**cysE, serine O-acetyltransferase, Pseudomonas aeruginosa**

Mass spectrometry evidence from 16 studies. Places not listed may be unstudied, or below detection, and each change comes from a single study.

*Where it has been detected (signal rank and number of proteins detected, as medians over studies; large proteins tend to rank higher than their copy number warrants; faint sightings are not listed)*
  pellicle biofilm: no. 350 of 1800 (1 study)
  cultured cells (Pseudomonas aeruginosa with Pseudomonas phage WCHPA-P1): no. 850 of 3400 (1 study)
  cultured cells: no. 790 of 2900 (12 studies, middle half 650 to 960)
  cultured cells (Pseudomonas aeruginosa with Pseudomonas phage phiKZ): no. 800 of 3000 (2 studies, 730 to 880)
  intracellular in epithelial cells (Pseudomonas aeruginosa with Homo sapiens): no. 1500 of 4200 (1 study)

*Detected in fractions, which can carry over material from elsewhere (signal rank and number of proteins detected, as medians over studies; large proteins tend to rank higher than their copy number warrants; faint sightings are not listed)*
  cultured cells, extracellular vesicles: no. 330 of 1200 (1 study)

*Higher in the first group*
  Pseudomonas aeruginosa clinical isolate LESB58 grown in cation-adjusted Mueller-Hinton broth | carbenicillin (4 h) vs untreated 4 h control | 1.8× (n=4)
  Pseudomonas aeruginosa cultured in LB medium to early stationary phase | oxaborole-resistant mutant 10 vs wild type | 1.5× (n=4)